Title: Bos taurus Ras-related GTP-binding protein (RRAGC)

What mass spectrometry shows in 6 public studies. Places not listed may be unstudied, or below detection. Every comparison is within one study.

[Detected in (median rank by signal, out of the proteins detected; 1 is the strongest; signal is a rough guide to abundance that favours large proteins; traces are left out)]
kidney  #1700 of 5200 (1 study)
granulosa cells  #1700 of 4100 (1 study)
anterior pituitary  #1800 of 3800 (1 study)
arcuate nucleus  #2000 of 4300 (1 study)
submandibular gland  #2000 of 3100 (1 study)
myoblasts  #3300 of 4800 (1 study)